CTHT_0074640, Proline dehydrogenase, Chaetomium thermophilum

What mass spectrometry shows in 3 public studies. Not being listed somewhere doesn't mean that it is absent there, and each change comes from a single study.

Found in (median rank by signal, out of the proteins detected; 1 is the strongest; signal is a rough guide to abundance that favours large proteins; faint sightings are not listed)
- mycelium	#1300 of 3700 (1 study)
- cultured cells	#1600 of 5000 (1 study)

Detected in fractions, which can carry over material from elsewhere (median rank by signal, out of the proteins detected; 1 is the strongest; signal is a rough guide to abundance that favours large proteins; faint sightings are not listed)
- cultured cells, high-molecular-weight SEC fractions	#870 of 3000 (1 study)